**APOA1 Apolipoprotein A-I in Equus caballus**

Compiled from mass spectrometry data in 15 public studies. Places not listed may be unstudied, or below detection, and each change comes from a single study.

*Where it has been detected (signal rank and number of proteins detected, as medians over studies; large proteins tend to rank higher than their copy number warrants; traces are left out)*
• endometrium — #10 of 2000 (1 study)
• common digital extensor tendon — #14 of 3800 (1 study)
• deep digital flexor tendon — #16 of 3900 (1 study)
• superficial digital flexor tendon — #20 of 4600 (1 study)
• left atrium — #25 of 3100 (3 studies, 24 to 83)
• blood plasma — #5 of 110 (2 studies, 3 to 7)
• synovial fluid — #11 of 420 (2 studies, 3 to 19)
• peritoneal fluid — #6 of 100 (1 study)
• right ventricle — #41 of 4600 (1 study)
• right atrium — #39 of 3900 (2 studies, 37 to 41)
• articular cartilage — #38 of 3000 (1 study)
• blood serum — #11 of 66 (1 study)
• uterine fluid — #26 of 360 (1 study)
• left ventricle — #120 of 3600 (2 studies, 71 to 160)
• seminal plasma — #270 of 550 (1 study)
• dental pulp — #440 of 880 (1 study)

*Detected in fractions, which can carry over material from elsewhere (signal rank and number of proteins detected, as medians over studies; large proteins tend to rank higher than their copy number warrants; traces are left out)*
• synovial fluid, depleted of abundant proteins — #1 of 280 (1 study)
• blood plasma, depleted of abundant proteins — #2 of 930 (1 study)